**Metabolites in blood plasma of healthy goats by reversed-phase LC-MS, negative mode**

Blood plasma from healthy dairy goats (Capra hircus) was extracted with a methanol–chloroform mixture and analysed by reversed-phase liquid chromatography with high-resolution Orbitrap mass spectrometry in negative ionisation mode. Negative mode favours acidic compounds such as organic acids, sulfates and conjugates.

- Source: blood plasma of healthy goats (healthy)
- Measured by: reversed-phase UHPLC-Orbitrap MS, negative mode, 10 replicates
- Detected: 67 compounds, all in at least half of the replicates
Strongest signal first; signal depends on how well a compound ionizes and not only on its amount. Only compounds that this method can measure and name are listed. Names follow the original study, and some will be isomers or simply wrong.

- Hippuric acid
- Lactic acid
- Isocitric acid
- Ketoleucine
- Indoxyl sulfate
- Pyroglutamic acid
- Glycocholic acid
- 2-Hydroxybutyric acid
- Benzyl alcohol
- Azelaic acid
- Tryptophan
- Succinic acid
- Malic acid
- Suberic acid
- 3-(2-Hydroxyphenyl)propanoic acid
- Allantoin
- Glyceric acid
- Uridine
- 3-Hydroxy-2-methylglutaric acid
- Catechol
- Phenylalanine
- 4-Acetamidobutanoic acid
- Tyrosine
- Citrulline
- Glutamic acid
- Hypoxanthine
- N-Acetylphenylalanine
- N-Acetylserine
- Xanthine
- Glucose
- Creatine
- Gluconic acid
- Methionine
- Taurine
- Ethylmalonic acid
- N-Acetyltryptophan
- Glucuronic acid
- Aminoadipic acid
- Citramalic acid
- Arginine
- N-Acetylneuraminic acid
- Histidine
- 4-Hydroxyphenylacetic acid
- Homoserine
- Malonic acid
- Lumichrome
- Ureidopropionic acid
- Asparagine
- Carnosine
- Acetylglycine
- Pipecolic acid
- Serine
- N6-Isopentenyladenine
- 12-Hydroxydodecanoic acid
- Uracil
- Aspartic acid
- 1-Methyladenosine
- Phosphoethanolamine
- N-Acetylmethionine
- Urocanic acid
- Proline
- Cysteinesulfinic acid
- Thyroxine
- Cystine
- Glucose 6-phosphate
- Quinic acid
- 3-Methyldioxyindole

Hippuric acid and lactic acid dominate the signal, followed by isocitric acid, ketoleucine and indoxyl sulfate, a product of gut-microbial tryptophan breakdown.